# Pirt (Phosphoinositide-interacting protein), Mus musculus

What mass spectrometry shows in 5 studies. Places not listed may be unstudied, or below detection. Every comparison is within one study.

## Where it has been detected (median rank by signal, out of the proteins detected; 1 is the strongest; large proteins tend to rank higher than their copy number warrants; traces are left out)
- dorsal root ganglion [rank 2900 of 7900 (3 studies, 2800 to 3400)]

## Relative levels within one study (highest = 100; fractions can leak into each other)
- dorsal root ganglion 100, sciatic nerve 28

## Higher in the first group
- cerulein-induced acute pancreatitis vs sham, in pancreas of mice: quantified only in AP (n=6)

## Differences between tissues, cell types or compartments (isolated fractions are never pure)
- dorsal spinal cord vs dorsal root ganglia, in Mus musculus: quantified only in DRG (n=6)
- cranial vs spinal motor neurons, both untreated at 0 h, in Mus musculus: 3.3-fold higher (n=2)